Homo sapiens CT47A1, Cancer/testis antigen 47A [Q5JQC4]

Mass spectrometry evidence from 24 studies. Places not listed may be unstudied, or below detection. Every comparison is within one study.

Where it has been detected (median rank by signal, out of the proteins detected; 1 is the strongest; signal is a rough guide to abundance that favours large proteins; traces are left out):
- DAOY cells: no. 670 of 5900 (2 studies, 350 to 990)
- sperm: no. 1400 of 4000 (7 studies, 700 to 2700)
- NCI-H838 cells: no. 1300 of 3100 (1 study)
- QH cells: no. 1400 of 3500 (1 study)
- testis: no. 2100 of 5700 (1 study)
- 1321N1 cells: no. 3800 of 11000 (1 study)
- K562 cells: no. 4100 of 7100 (7 studies, 770 to 4800)

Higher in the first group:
- CDS2 knockout vs control sgRNA [human K562 leukemia cells]: 1.7x (n=4)
- 500 nM decitabine vs untreated [human SKOV3-IP1 ovarian cancer cells]: 4.5x (n=3)
- hypospermatogenesis vs obstructive azoospermia with normal spermatogenesis [formalin-fixed paraffin-embedded testis biopsies from men with azoospermia]: 1.9x (n=9)
- Sertoli cell only syndrome vs obstructive azoospermia with normal spermatogenesis [formalin-fixed paraffin-embedded testis biopsies from men with azoospermia]: 2.4x (n=9)

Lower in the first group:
- imatinib-resistant ImR vs parental K562, both drug-free [human K562 chronic myeloid leukemia cells and their imatinib-resistant derivative ImR]: 2.7x (n=4)
- palbociclib (7 days) vs DMSO, in serum-containing medium [human MDA-MB-231 breast cancer cells]: 1.3x (n=2)
- palbociclib (7 days) vs DMSO, serum-free medium for the last 24 h [human MDA-MB-231 breast cancer cells]: 1.5x (n=3)